Carotid artery proteins in elderly versus juvenile female rhesus macaques

Carotid artery tissue from elderly female rhesus macaques (23–27 years) was compared with that of juveniles (about 3 years) by label-free data-independent mass spectrometry. Arterial aging is marked by matrix remodelling and increased TGF-β signalling in the vessel wall.

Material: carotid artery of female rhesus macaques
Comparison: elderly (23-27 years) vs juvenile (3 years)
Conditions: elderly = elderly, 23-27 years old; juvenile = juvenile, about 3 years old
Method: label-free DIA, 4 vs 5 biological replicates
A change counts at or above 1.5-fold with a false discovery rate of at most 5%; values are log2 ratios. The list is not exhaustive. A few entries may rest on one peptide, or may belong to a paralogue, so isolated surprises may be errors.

Of 4692 proteins tested, 9 were higher and 3 lower in “elderly” than in “juvenile”.

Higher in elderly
APCS (Pentraxin family member): +4.8, 4/4 agree, q=0.002; TIMP3 (Metalloproteinase inhibitor 3): +4.1, 4/4 agree, q=0.04; HTRA1 (Serine protease HTRA1): +3.5, 4/4 agree, q=0.05; COL8A1 (Collagen type VIII alpha 1 chain): +3.3, 4/4 agree, q=0.05; WISP2 (CCN family member 5): +2.7, 4/4 agree, q=0.03; LTBP3 (Latent-transforming growth factor beta-binding protein 3): +2.7, 4/4 agree, q=0.001; LTBP1 (Latent transforming growth factor beta binding protein 1): +2.4, 4/4 agree, q=0.002; CSRP2 (Cysteine and glycine-rich protein 2): +2.4, 4/4 agree, q=0.05; TGFB1 (Transforming growth factor beta): +2.3, 4/4 agree, q=0.006.

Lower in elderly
MFF (Mitochondrial fission factor): -4.6, 4/4 agree, q=0.002; CRMP1 (Dihydropyrimidinase-related protein 1): -2.7, 4/4 agree, q=0.04; GFRA1 (GDNF family receptor alpha-1): -1.7, 4/4 agree, q=0.05.

Among the few proteins that rise with age are TGF-β1 and its latent binding proteins LTBP1 and LTBP3, together with the matrix-associated TIMP3, HTRA1, collagen VIII and CCN5 (WISP2), pointing to TGF-β-driven matrix remodelling. Serum amyloid P component, which deposits in aged vessel walls, shows the largest rise. Middle-aged animals already show most of this change.